# HSP90A Heat shock protein 90A, Chlamydomonas reinhardtii [A8J1U1]

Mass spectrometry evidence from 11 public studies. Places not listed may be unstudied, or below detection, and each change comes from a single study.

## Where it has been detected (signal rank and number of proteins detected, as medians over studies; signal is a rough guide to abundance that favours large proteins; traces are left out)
* cultured cells  #200 of 1900 (8 studies, middle half 78 to 260)

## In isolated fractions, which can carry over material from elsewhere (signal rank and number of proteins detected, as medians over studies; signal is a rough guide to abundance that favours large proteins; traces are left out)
* cultured cells, culture medium  #95 of 690 (1 study)
* flagella, membrane and matrix  #130 of 560 (1 study)
* cultured cells, extracellular vesicles  #390 of 1400 (1 study)